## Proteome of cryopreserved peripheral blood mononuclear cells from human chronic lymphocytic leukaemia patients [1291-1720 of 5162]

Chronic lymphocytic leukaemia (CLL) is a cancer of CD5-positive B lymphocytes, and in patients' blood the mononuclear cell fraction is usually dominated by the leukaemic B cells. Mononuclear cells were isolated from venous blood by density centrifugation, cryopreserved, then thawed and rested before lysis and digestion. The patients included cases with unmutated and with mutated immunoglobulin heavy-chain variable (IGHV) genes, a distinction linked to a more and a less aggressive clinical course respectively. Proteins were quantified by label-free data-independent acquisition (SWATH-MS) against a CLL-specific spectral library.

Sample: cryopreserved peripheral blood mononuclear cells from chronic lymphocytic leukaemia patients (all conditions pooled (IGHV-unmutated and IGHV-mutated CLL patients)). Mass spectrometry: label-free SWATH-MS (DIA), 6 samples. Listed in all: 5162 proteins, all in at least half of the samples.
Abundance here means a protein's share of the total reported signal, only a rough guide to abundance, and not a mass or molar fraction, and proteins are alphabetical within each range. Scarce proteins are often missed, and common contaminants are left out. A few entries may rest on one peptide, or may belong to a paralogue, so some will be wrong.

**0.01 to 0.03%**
Symbol,Accession,Protein
ABAT,P80404,"4-aminobutyrate aminotransferase, mitochondrial"
ABCB10,Q9NRK6,"ATP-binding cassette sub-family B member 10, mitochondrial"
ABI1,Q8IZP0,Abl interactor 1
ABRAXAS2,Q15018,BRISC complex subunit Abraxas 2
ACAD9,Q9H845,"Complex I assembly factor ACAD9, mitochondrial"
ACADSB,P45954,"Short/branched chain specific acyl-CoA dehydrogenase, mitochondrial"
ACAP1,Q15027,"Arf-GAP with coiled-coil, ANK repeat and PH domain-containing protein 1"
ACAT2,Q9BWD1,"Acetyl-CoA acetyltransferase, cytosolic"
ACTN1,P12814,Alpha-actinin-1
ADNP,Q9H2P0,Activity-dependent neuroprotector homeobox protein
ADSS2,P30520,Adenylosuccinate synthetase isozyme 2
AGK,Q53H12,"Acylglycerol kinase, mitochondrial"
AGPS,O00116,"Alkyldihydroxyacetonephosphate synthase, peroxisomal"
AIMP2,Q13155,Aminoacyl tRNA synthase complex-interacting multifunctional protein 2
AKAP8L,Q9ULX6,A-kinase anchor protein 8-like
AKR7A2,O43488,Aflatoxin B1 aldehyde reductase member 2
ALDH2,P05091,"Aldehyde dehydrogenase, mitochondrial"
ALDH3A2,P51648,Aldehyde dehydrogenase family 3 member A2
ALMS1,Q8TCU4,Centrosome-associated protein ALMS1
AMDHD2,Q9Y303,N-acetylglucosamine-6-phosphate deacetylase
ANKRD13A,Q8IZ07,Ankyrin repeat domain-containing protein 13A
AP1G2,O75843,AP-1 complex subunit gamma-like 2
AP2M1,Q96CW1,AP-2 complex subunit mu
AP3S1,Q92572,AP-3 complex subunit sigma-1
APOBEC3C,Q9NRW3,DNA dC->dU-editing enzyme APOBEC-3C
APOOL,Q6UXV4,MICOS complex subunit MIC27
ARF5,P84085,ADP-ribosylation factor 5
ARFIP1,P53367,Arfaptin-1
ARGLU1,Q9NWB6,Arginine and glutamate-rich protein 1
ARHGAP9,Q9BRR9,Rho GTPase-activating protein 9
ARHGEF7,Q14155,Rho guanine nucleotide exchange factor 7
ARL8B,Q9NVJ2,ADP-ribosylation factor-like protein 8B
ARMC10,Q8N2F6,Armadillo repeat-containing protein 10
ARMC8,Q8IUR7,Armadillo repeat-containing protein 8
ARPC3,O15145,Actin-related protein 2/3 complex subunit 3
ATP5MK,Q96IX5,"ATP synthase F(0) complex subunit k, mitochondrial"
ATP5PB,P24539,"ATP synthase peripheral stalk subunit b, mitochondrial"
ATP5PF,P18859,"ATP synthase peripheral stalk subunit F6, mitochondrial"
ATP6V0A1,Q93050,V-type proton ATPase 116 kDa subunit a 1
ATP6V1C1,P21283,V-type proton ATPase subunit C 1
ATP6V1E1,P36543,V-type proton ATPase subunit E 1
BAG6,P46379,Large proline-rich protein BAG6
BCL2,P10415,Apoptosis regulator Bcl-2
BLMH,Q13867,Bleomycin hydrolase
BRK1,Q8WUW1,Protein BRICK1
C11orf68,Q9H3H3,UPF0696 protein C11orf68
CAPNS1,P04632,Calpain small subunit 1
CAPRIN1,Q14444,Caprin-1
CARD11,Q9BXL7,Caspase recruitment domain-containing protein 11
CARMIL2,Q6F5E8,"Capping protein, Arp2/3 and myosin-I linker protein 2"
CBFB,Q13951,Core-binding factor subunit beta
CBR4,Q8N4T8,3-oxoacyl-[acyl-carrier-protein] reductase
CBX3,Q13185,Chromobox protein homolog 3
CCDC127,Q96BQ5,Coiled-coil domain-containing protein 127
CCDC47,Q96A33,PAT complex subunit CCDC47
CD2BP2,O95400,CD2 antigen cytoplasmic tail-binding protein 2
CD48,P09326,CD48 antigen
CDC40,O60508,Pre-mRNA-processing factor 17
CDC73,Q6P1J9,Parafibromin
CDKN2AIP,Q9NXV6,CDKN2A-interacting protein
CDV3,Q9UKY7,Protein CDV3 homolog
CHMP4B,Q9H444,Charged multivesicular body protein 4b
CHMP7,Q8WUX9,Charged multivesicular body protein 7
CMAS,Q8NFW8,N-acylneuraminate cytidylyltransferase
CNOT9,Q92600,CCR4-NOT transcription complex subunit 9
CNP,P09543,"2',3'-cyclic-nucleotide 3'-phosphodiesterase"
CNPY3,Q9BT09,Protein canopy homolog 3
COASY,Q13057,Bifunctional coenzyme A synthase
COLGALT1,Q8NBJ5,Procollagen galactosyltransferase 1
COPE,O14579,Coatomer subunit epsilon
COPG2,Q9UBF2,Coatomer subunit gamma-2
COPS5,Q92905,COP9 signalosome complex subunit 5
COQ5,Q5HYK3,"2-methoxy-6-polyprenyl-1,4-benzoquinol methylase, mitochondrial"
CRAT,P43155,Carnitine O-acetyltransferase
CRIP1,P50238,Cysteine-rich protein 1
CRNKL1,Q9BZJ0,Crooked neck-like protein 1
CRYM,Q14894,Ketimine reductase mu-crystallin
CSDE1,O75534,Cold shock domain-containing protein E1
CSNK2A1,P68400,Casein kinase II subunit alpha
CTNNBL1,Q8WYA6,Beta-catenin-like protein 1
CTPS2,Q9NRF8,CTP synthase 2
CTR9,Q6PD62,RNA polymerase-associated protein CTR9 homolog
CUL2,Q13617,Cullin-2
CUL4B,Q13620,Cullin-4B
CYB5B,O43169,Cytochrome b5 type B
CYBC1,Q9BQA9,Cytochrome b-245 chaperone 1
CYRIB,Q9NUQ9,CYFIP-related Rac1 interactor B
CZIB,Q9NWV4,CXXC motif containing zinc binding protein
DDRGK1,Q96HY6,DDRGK domain-containing protein 1
DDX21,Q9NR30,Nucleolar RNA helicase 2
DDX39A,O00148,ATP-dependent RNA helicase DDX39A
DDX39B,Q13838,Spliceosome RNA helicase DDX39B
DDX60,Q8IY21,Probable ATP-dependent RNA helicase DDX60
DHX38,Q92620,Pre-mRNA-splicing factor ATP-dependent RNA helicase PRP16
DIDO1,Q9BTC0,Death-inducer obliterator 1
DNAJA3,Q96EY1,"DnaJ homolog subfamily A member 3, mitochondrial"
DNAJC11,Q9NVH1,DnaJ homolog subfamily C member 11
DNAJC7,Q99615,DnaJ homolog subfamily C member 7
DNMBP,Q6XZF7,Dynamin-binding protein
DTYMK,P23919,Thymidylate kinase
DYNC1LI1,Q9Y6G9,Cytoplasmic dynein 1 light intermediate chain 1
EEA1,Q15075,Early endosome antigen 1
EEF1B2,P24534,Elongation factor 1-beta
EHD4,Q9H223,EH domain-containing protein 4
EIF2S2,P20042,Eukaryotic translation initiation factor 2 subunit 2
EIF3G,O75821,Eukaryotic translation initiation factor 3 subunit G
EIF3H,O15372,Eukaryotic translation initiation factor 3 subunit H
EIF5B,O60841,Eukaryotic translation initiation factor 5B
ELAC2,Q9BQ52,Zinc phosphodiesterase ELAC protein 2
ELP3,Q9H9T3,Elongator complex protein 3
EPS15L1,Q9UBC2,Epidermal growth factor receptor substrate 15-like 1
ERCC3,P19447,General transcription and DNA repair factor IIH helicase/translocase subunit XPB
ERO1A,Q96HE7,ERO1-like protein alpha
ESD,P10768,S-formylglutathione hydrolase
ETF1,P62495,Eukaryotic peptide chain release factor subunit 1
EXOC2,Q96KP1,Exocyst complex component 2
EXOC4,Q96A65,Exocyst complex component 4
EXOSC4,Q9NPD3,Exosome complex component RRP41
FARSA,Q9Y285,Phenylalanine--tRNA ligase alpha subunit
FBP1,P09467,"Fructose-1,6-bisphosphatase 1"
FCGR2B,P31994,Low affinity immunoglobulin gamma Fc region receptor II-b
FDXR,P22570,"NADPH:adrenodoxin oxidoreductase, mitochondrial"
FGA,P02671,Fibrinogen alpha chain
FGB,P02675,Fibrinogen beta chain
FGD3,Q5JSP0,"FYVE, RhoGEF and PH domain-containing protein 3"
FGG,P02679,Fibrinogen gamma chain
FLII,Q13045,Protein flightless-1 homolog
FOXO1,Q12778,Forkhead box protein O1
FOXP1,Q9H334,Forkhead box protein P1
FTO,Q9C0B1,Alpha-ketoglutarate-dependent dioxygenase FTO
G3BP1,Q13283,Ras GTPase-activating protein-binding protein 1
GAA,P10253,Lysosomal alpha-glucosidase
GAK,O14976,Cyclin-G-associated kinase
GALK1,P51570,Galactokinase
GATAD2A,Q86YP4,Transcriptional repressor p66-alpha
GATAD2B,Q8WXI9,Transcriptional repressor p66-beta
GBF1,Q92538,Golgi-specific brefeldin A-resistance guanine nucleotide exchange factor 1
GCA,P28676,Grancalcin
GGA2,Q9UJY4,ADP-ribosylation factor-binding protein GGA2
GGCT,O75223,Gamma-glutamylcyclotransferase
GHDC,Q8N2G8,GH3 domain-containing protein
GHITM,Q9H3K2,Growth hormone-inducible transmembrane protein
GIT2,Q14161,ARF GTPase-activating protein GIT2
GLG1,Q92896,Golgi apparatus protein 1
GMPPA,Q96IJ6,Mannose-1-phosphate guanylyltransferase regulatory subunit alpha
GNL1,P36915,Guanine nucleotide-binding protein-like 1
GRWD1,Q9BQ67,Glutamate-rich WD repeat-containing protein 1
GSN,P06396,Gelsolin
GSPT1,P15170,Eukaryotic peptide chain release factor GTP-binding subunit ERF3A
GTF3C1,Q12789,General transcription factor 3C polypeptide 1
GUF1,Q8N442,"Translation factor GUF1, mitochondrial"
GYG1,P46976,Glycogenin-1
HBB,P68871,Hemoglobin subunit beta
HDGF,P51858,Hepatoma-derived growth factor
HDHD3,Q9BSH5,Haloacid dehalogenase-like hydrolase domain-containing protein 3
HDHD5,Q9BXW7,Haloacid dehalogenase-like hydrolase domain-containing 5
HEBP2,Q9Y5Z4,Heme-binding protein 2
HERC4,Q5GLZ8,Probable E3 ubiquitin-protein ligase HERC4
HGS,O14964,Hepatocyte growth factor-regulated tyrosine kinase substrate
HINT2,Q9BX68,Adenosine 5'-monophosphoramidase HINT2
HLA-A,P04439,"HLA class I histocompatibility antigen, A alpha chain"
HLA-DMB,P28068,"HLA class II histocompatibility antigen, DM beta chain"
HLA-DPB1,P04440,"HLA class II histocompatibility antigen, DP beta 1 chain"
HM13,Q8TCT9,Signal peptide peptidase
HMOX1,P09601,Heme oxygenase 1
HMOX2,P30519,Heme oxygenase 2
HNRNPA0,Q13151,Heterogeneous nuclear ribonucleoprotein A0
HNRNPAB,Q99729,Heterogeneous nuclear ribonucleoprotein A/B
HSD17B11,Q8NBQ5,Estradiol 17-beta-dehydrogenase 11
HTRA2,O43464,"Serine protease HTRA2, mitochondrial"
IFI35,P80217,Interferon-induced 35 kDa protein
IGHM,P01871,Immunoglobulin heavy constant mu
IK,Q13123,Protein Red
IKBKB,O14920,Inhibitor of nuclear factor kappa-B kinase subunit beta
IKBKG,Q9Y6K9,NF-kappa-B essential modulator
ILKAP,Q9H0C8,Integrin-linked kinase-associated serine/threonine phosphatase 2C
INPP5F,Q9Y2H2,Phosphatidylinositide phosphatase SAC2
INTS11,Q5TA45,Integrator complex subunit 11
INTS13,Q9NVM9,Integrator complex subunit 13
IPO4,Q8TEX9,Importin-4
IRF4,Q15306,Interferon regulatory factor 4
ISCA2,Q86U28,"Iron-sulfur cluster assembly 2 homolog, mitochondrial"
ISOC2,Q96AB3,Isochorismatase domain-containing protein 2
KCNAB2,Q13303,Voltage-gated potassium channel subunit beta-2
KIF5B,P33176,Kinesin-1 heavy chain
KTN1,Q86UP2,Kinectin
LAMTOR3,Q9UHA4,Ragulator complex protein LAMTOR3
LEMD2,Q8NC56,LEM domain-containing protein 2
LGALS9,O00182,Galectin-9
LIG3,P49916,DNA ligase 3
LPCAT1,Q8NF37,Lysophosphatidylcholine acyltransferase 1
LRCH3,Q96II8,DISP complex protein LRCH3
LTF,P02788,Lactotransferrin
MAP2K2,P36507,Dual specificity mitogen-activated protein kinase kinase 2
MAP2K3,P46734,Dual specificity mitogen-activated protein kinase kinase 3
MAP3K5,Q99683,Mitogen-activated protein kinase kinase kinase 5
MAP4K1,Q92918,Mitogen-activated protein kinase kinase kinase kinase 1
MAPK13,O15264,Mitogen-activated protein kinase 13
MAPK3,P27361,Mitogen-activated protein kinase 3
MAVS,Q7Z434,Mitochondrial antiviral-signaling protein
MCM4,P33991,DNA replication licensing factor MCM4
MDC1,Q14676,Mediator of DNA damage checkpoint protein 1
MDN1,Q9NU22,Midasin
MECP2,P51608,Methyl-CpG-binding protein 2
MED1,Q15648,Mediator of RNA polymerase II transcription subunit 1
MEN1,O00255,Menin
METTL16,Q86W50,RNA N(6)-adenosine-methyltransferase METTL16
MIDEAS,Q6PJG2,Mitotic deacetylase-associated SANT domain protein
MIOS,Q9NXC5,GATOR2 complex protein MIOS
MMS19,Q96T76,MMS19 nucleotide excision repair protein homolog
MOB1A,Q9H8S9,MOB kinase activator 1A
MOB4,Q9Y3A3,MOB-like protein phocein
MORC3,Q14149,MORC family CW-type zinc finger protein 3
MPI,P34949,Mannose-6-phosphate isomerase
MRPL11,Q9Y3B7,Large ribosomal subunit protein uL11m
MRPL39,Q9NYK5,Large ribosomal subunit protein mL39
MRPS27,Q92552,Small ribosomal subunit protein mS27
MSH6,P52701,DNA mismatch repair protein Msh6
MTCH1,Q9NZJ7,Mitochondrial carrier homolog 1
MTSS1,O43312,Protein MTSS 1
MTX2,O75431,Metaxin-2
MYDGF,Q969H8,Myeloid-derived growth factor
MYG1,Q9HB07,MYG1 exonuclease
MYO18A,Q92614,Unconventional myosin-XVIIIa
MYO1E,Q12965,Unconventional myosin-Ie
MYO9B,Q13459,Unconventional myosin-IXb
NAA50,Q9GZZ1,N-alpha-acetyltransferase 50
NAAA,Q02083,N-acylethanolamine-hydrolyzing acid amidase
NADK2,Q4G0N4,"NAD kinase 2, mitochondrial"
NAE1,Q13564,NEDD8-activating enzyme E1 regulatory subunit
NAPRT,Q6XQN6,Nicotinate phosphoribosyltransferase
NBAS,A2RRP1,NBAS subunit of NRZ tethering complex
NCBP2,P52298,Nuclear cap-binding protein subunit 2
NCF2,P19878,Neutrophil cytosol factor 2
NCF4,Q15080,Neutrophil cytosol factor 4
NDUFA11,Q86Y39,NADH dehydrogenase [ubiquinone] 1 alpha subcomplex subunit 11
NDUFA2,O43678,NADH dehydrogenase [ubiquinone] 1 alpha subcomplex subunit 2
NDUFS6,O75380,"NADH dehydrogenase [ubiquinone] iron-sulfur protein 6, mitochondrial"
NELFB,Q8WX92,Negative elongation factor B
NFATC1,O95644,"Nuclear factor of activated T-cells, cytoplasmic 1"
NFKB2,Q00653,Nuclear factor NF-kappa-B p100 subunit
NFS1,Q9Y697,Cysteine desulfurase
NHERF1,O14745,Na(+)/H(+) exchange regulatory cofactor NHE-RF1
NHP2,Q9NX24,H/ACA ribonucleoprotein complex subunit 2
NIT1,Q86X76,Deaminated glutathione amidase
NLN,Q9BYT8,"Neurolysin, mitochondrial"
NOC2L,Q9Y3T9,Nucleolar complex protein 2 homolog
NPC2,P61916,NPC intracellular cholesterol transporter 2
NTPCR,Q9BSD7,Cancer-related nucleoside-triphosphatase
NUBP1,P53384,Cytosolic Fe-S cluster assembly factor NUBP1
NUDT5,Q9UKK9,ADP-sugar pyrophosphatase
NUP42,O15504,Nucleoporin NUP42
NUP43,Q8NFH3,Nucleoporin Nup43
NXF1,Q9UBU9,Nuclear RNA export factor 1
OCIAD1,Q9NX40,OCIA domain-containing protein 1
OSTF1,Q92882,Osteoclast-stimulating factor 1
PABPC4,Q13310,Polyadenylate-binding protein 4
PACSIN2,Q9UNF0,Protein kinase C and casein kinase substrate in neurons protein 2
PAF1,Q8N7H5,RNA polymerase II-associated factor 1 homolog
PAXBP1,Q9Y5B6,PAX3- and PAX7-binding protein 1
PBRM1,Q86U86,Protein polybromo-1
PCF11,O94913,Pre-mRNA cleavage complex 2 protein Pcf11
PCIF1,Q9H4Z3,mRNA (2'-O-methyladenosine-N(6)-)-methyltransferase
PCMT1,P22061,Protein-L-isoaspartate(D-aspartate) O-methyltransferase
PCYT1A,P49585,Choline-phosphate cytidylyltransferase A
PDAP1,Q13442,28 kDa heat- and acid-stable phosphoprotein
PDCD11,Q14690,Protein RRP5 homolog
PDK3,Q15120,"[Pyruvate dehydrogenase (acetyl-transferring)] kinase isozyme 3, mitochondrial"
PECAM1,P16284,Platelet endothelial cell adhesion molecule
PES1,O00541,Pescadillo homolog
PFDN6,O15212,Prefoldin subunit 6
PGAM5,Q96HS1,"Serine/threonine-protein phosphatase PGAM5, mitochondrial"
PI4KA,P42356,Phosphatidylinositol 4-kinase alpha
PI4KB,Q9UBF8,Phosphatidylinositol 4-kinase beta
PIK3AP1,Q6ZUJ8,Phosphoinositide 3-kinase adapter protein 1
PIK3C3,Q8NEB9,Phosphatidylinositol 3-kinase catalytic subunit type 3
PIK3CD,O00329,"Phosphatidylinositol 4,5-bisphosphate 3-kinase catalytic subunit delta isoform"
PLEKHO1,Q53GL0,Pleckstrin homology domain-containing family O member 1
PLRG1,O43660,Pleiotropic regulator 1
PMM2,O15305,Phosphomannomutase 2
PMPCA,Q10713,Mitochondrial-processing peptidase subunit alpha
POGLUT1,Q8NBL1,Protein O-glucosyltransferase 1
POGZ,Q7Z3K3,Pogo transposable element with ZNF domain
POLG,P54098,DNA polymerase subunit gamma-1
POLR2D,O15514,DNA-directed RNA polymerase II subunit RPB4
POLR2G,P62487,DNA-directed RNA polymerase II subunit RPB7
PPP1CA,P62136,Serine/threonine-protein phosphatase PP1-alpha catalytic subunit
PPP1R12A,O14974,Protein phosphatase 1 regulatory subunit 12A
PPP1R8,Q12972,Nuclear inhibitor of protein phosphatase 1
PPP2R2A,P63151,Serine/threonine-protein phosphatase 2A 55 kDa regulatory subunit B alpha isoform
PPP4R2,Q9NY27,Serine/threonine-protein phosphatase 4 regulatory subunit 2
PPP5C,P53041,Serine/threonine-protein phosphatase 5
PRAG1,Q86YV5,Inactive tyrosine-protein kinase PRAG1
PRCP,P42785,Lysosomal Pro-X carboxypeptidase
PREX1,Q8TCU6,"Phosphatidylinositol 3,4,5-trisphosphate-dependent Rac exchanger 1 protein"
PRKAR2A,P13861,cAMP-dependent protein kinase type II-alpha regulatory subunit
PRMT5,O14744,Protein arginine N-methyltransferase 5
PRPF31,Q8WWY3,U4/U6 small nuclear ribonucleoprotein Prp31
PRPS2,P11908,Ribose-phosphate pyrophosphokinase 2
PRUNE1,Q86TP1,Exopolyphosphatase PRUNE1
PTGES2,Q9H7Z7,Prostaglandin E synthase 2
PTPN23,Q9H3S7,Tyrosine-protein phosphatase non-receptor type 23
PTPRJ,Q12913,Receptor-type tyrosine-protein phosphatase eta
PYCR3,Q53H96,Pyrroline-5-carboxylate reductase 3
QDPR,P09417,Dihydropteridine reductase
QKI,Q96PU8,KH domain-containing RNA-binding protein QKI
RAB11FIP1,Q6WKZ4,Rab11 family-interacting protein 1
RAB1B,Q9H0U4,Ras-related protein Rab-1B
RAB21,Q9UL25,Ras-related protein Rab-21
RAB29,O14966,Ras-related protein Rab-7L1
RAB3GAP1,Q15042,Rab3 GTPase-activating protein catalytic subunit
RAB43,Q86YS6,Ras-related protein Rab-43
RAB4B,P61018,Ras-related protein Rab-4B
RAB8B,Q92930,Ras-related protein Rab-8B
RABGGTA,Q92696,Geranylgeranyl transferase type-2 subunit alpha
RAP1GDS1,P52306,Rap1 GTPase-GDP dissociation stimulator 1
RARS2,Q5T160,"Probable arginine--tRNA ligase, mitochondrial"
RBBP5,Q15291,Retinoblastoma-binding protein 5
RBBP7,Q16576,Histone-binding protein RBBP7
RBM12B,Q8IXT5,RNA-binding protein 12B
RBM23,Q86U06,Probable RNA-binding protein 23
RBM42,Q9BTD8,RNA-binding protein 42
RFC4,P35249,Replication factor C subunit 4
RHOT1,Q8IXI2,Mitochondrial Rho GTPase 1
RHOT2,Q8IXI1,Mitochondrial Rho GTPase 2
RIGI,O95786,Antiviral innate immune response receptor RIG-I
RMDN1,Q96DB5,Regulator of microtubule dynamics protein 1
RPIA,P49247,Ribose-5-phosphate isomerase
RPL10A,P62906,Large ribosomal subunit protein uL1
RPL5,P46777,Large ribosomal subunit protein uL18
RPS13,P62277,Small ribosomal subunit protein uS15
RSU1,Q15404,Ras suppressor protein 1
RTF1,Q92541,RNA polymerase-associated protein RTF1 homolog
SAFB2,Q14151,Scaffold attachment factor B2
SAMD9,Q5K651,Sterile alpha motif domain-containing protein 9
SCLY,Q96I15,Selenocysteine lyase
SEC16A,O15027,Protein transport protein Sec16A
SEC22B,O75396,Vesicle-trafficking protein SEC22b
SEC23A,Q15436,Protein transport protein Sec23A
SEC23B,Q15437,Protein transport protein Sec23B
SEC23IP,Q9Y6Y8,SEC23-interacting protein
SEC24B,O95487,Protein transport protein Sec24B
SEC24D,O94855,Protein transport protein Sec24D
SEC61A1,P61619,Protein transport protein Sec61 subunit alpha isoform 1
SEH1L,Q96EE3,Nucleoporin SEH1
SELENOH,Q8IZQ5,Selenoprotein H
SELENOO,Q9BVL4,"Protein adenylyltransferase SelO, mitochondrial"
SF3A2,Q15428,Splicing factor 3A subunit 2
SGPP1,Q9BX95,Sphingosine-1-phosphate phosphatase 1
SH3GL1,Q99961,Endophilin-A2
SH3GLB1,Q9Y371,Endophilin-B1
SIPA1,Q96FS4,Signal-induced proliferation-associated protein 1
SIPA1L1,O43166,Signal-induced proliferation-associated 1-like protein 1
SKIC3,Q6PGP7,Superkiller complex protein 3
SKP1,P63208,S-phase kinase-associated protein 1
SLC3A2,P08195,Amino acid transporter heavy chain SLC3A2
SMARCAL1,Q9NZC9,SWI/SNF-related matrix-associated actin-dependent regulator of chromatin subfamily A-like protein 1
SMARCE1,Q969G3,SWI/SNF-related matrix-associated actin-dependent regulator of chromatin subfamily E member 1
SMC5,Q8IY18,Structural maintenance of chromosomes protein 5
SMC6,Q96SB8,Structural maintenance of chromosomes protein 6
SMPD4,Q9NXE4,Sphingomyelin phosphodiesterase 4
SNAPIN,O95295,SNARE-associated protein Snapin
SNX1,Q13596,Sorting nexin-1
SNX6,Q9UNH7,Sorting nexin-6
SNX9,Q9Y5X1,Sorting nexin-9
SP100,P23497,Nuclear autoantigen Sp-100
SP110,Q9HB58,Sp110 nuclear body protein
SPEN,Q96T58,Msx2-interacting protein
SRP14,P37108,Signal recognition particle 14 kDa protein
SRRM1,Q8IYB3,Serine/arginine repetitive matrix protein 1
SRSF11,Q05519,Serine/arginine-rich splicing factor 11
STAG2,Q8N3U4,Cohesin subunit SA-2
STK10,O94804,Serine/threonine-protein kinase 10
STMN1,P16949,Stathmin
STRAP,Q9Y3F4,Serine-threonine kinase receptor-associated protein
STXBP2,Q15833,Syntaxin-binding protein 2
SUGT1,Q9Y2Z0,Protein SGT1 homolog
SUMF2,Q8NBJ7,Inactive C-alpha-formylglycine-generating enzyme 2
SYNE2,Q8WXH0,Nesprin-2
SYNGR2,O43760,Synaptogyrin-2
TAPBP,O15533,Tapasin
TARS2,Q9BW92,"Threonine--tRNA ligase, mitochondrial"
TBC1D1,Q86TI0,TBC1 domain family member 1
TBK1,Q9UHD2,Serine/threonine-protein kinase TBK1
TBL1XR1,Q9BZK7,F-box-like/WD repeat-containing protein TBL1XR1
TBL3,Q12788,Transducin beta-like protein 3
TFRC,P02786,Transferrin receptor protein 1
THNSL1,Q8IYQ7,Threonine synthase-like 1
THOC6,Q86W42,THO complex subunit 6
THYN1,Q9P016,Thymocyte nuclear protein 1
TIMM9,Q9Y5J7,Mitochondrial import inner membrane translocase subunit Tim9
TNPO3,Q9Y5L0,Transportin-3
TRA2A,Q13595,Transformer-2 protein homolog alpha
TRAPPC5,Q8IUR0,Trafficking protein particle complex subunit 5
TRIP12,Q14669,E3 ubiquitin-protein ligase TRIP12
TRMT10C,Q7L0Y3,tRNA methyltransferase 10 homolog C
TRMT112,Q9UI30,Multifunctional methyltransferase subunit TRM112-like protein
TRMT6,Q9UJA5,tRNA (adenine(58)-N(1))-methyltransferase non-catalytic subunit TRM6
TSN,Q15631,Translin
TSNAX,Q99598,Translin-associated protein X
TUBG1,P23258,Tubulin gamma-1 chain
TXNRD2,Q9NNW7,"Thioredoxin reductase 2, mitochondrial"
UBE2K,P61086,Ubiquitin-conjugating enzyme E2 K
UBE2L3,P68036,Ubiquitin-conjugating enzyme E2 L3
UBTF,P17480,Nucleolar transcription factor 1
UBXN1,Q04323,UBX domain-containing protein 1
UBXN4,Q92575,UBX domain-containing protein 4
UBXN7,O94888,UBX domain-containing protein 7
UCHL5,Q9Y5K5,Ubiquitin carboxyl-terminal hydrolase isozyme L5
UNC13D,Q70J99,Protein unc-13 homolog D
UQCRH,P07919,"Cytochrome b-c1 complex subunit 6, mitochondrial"
USP15,Q9Y4E8,Ubiquitin carboxyl-terminal hydrolase 15
UTP4,Q969X6,U3 small nucleolar RNA-associated protein 4 homolog
VAV1,P15498,Proto-oncogene vav
VPS16,Q9H269,Vacuolar protein sorting-associated protein 16 homolog
VPS29,Q9UBQ0,Vacuolar protein sorting-associated protein 29
VPS36,Q86VN1,Vacuolar protein-sorting-associated protein 36
VPS4B,O75351,Vacuolar protein sorting-associated protein 4B
WASH2P,Q6VEQ5,WAS protein family homolog 2
WDFY1,Q8IWB7,WD repeat and FYVE domain-containing protein 1
WDR12,Q9GZL7,Ribosome biogenesis protein WDR12
WDR3,Q9UNX4,WD repeat-containing protein 3
WDR36,Q8NI36,WD repeat-containing protein 36
WDR44,Q5JSH3,WD repeat-containing protein 44
WDR77,Q9BQA1,Methylosome protein WDR77
WDR81,Q562E7,WD repeat-containing protein 81
XPNPEP1,Q9NQW7,Xaa-Pro aminopeptidase 1
YLPM1,P49750,YLP motif-containing protein 1
ZC3HAV1,Q7Z2W4,Zinc finger CCCH-type antiviral protein 1
ZMPSTE24,O75844,CAAX prenyl protease 1 homolog